I79_017750, Plexin-B2, Cricetulus griseus

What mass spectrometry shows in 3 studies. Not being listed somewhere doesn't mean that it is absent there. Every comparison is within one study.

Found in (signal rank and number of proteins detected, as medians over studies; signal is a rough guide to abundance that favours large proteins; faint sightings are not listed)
• CHO-K1GS cells — rank 1000 of 4700 (1 study)
• CHO-K1 cells — rank 2300 of 5000 (2 studies, 1800 to 2800)

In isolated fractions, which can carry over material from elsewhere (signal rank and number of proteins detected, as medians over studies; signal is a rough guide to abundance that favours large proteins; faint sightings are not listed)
• CHO cells, subcellular fractions pooled — rank 630 of 4600 (1 study)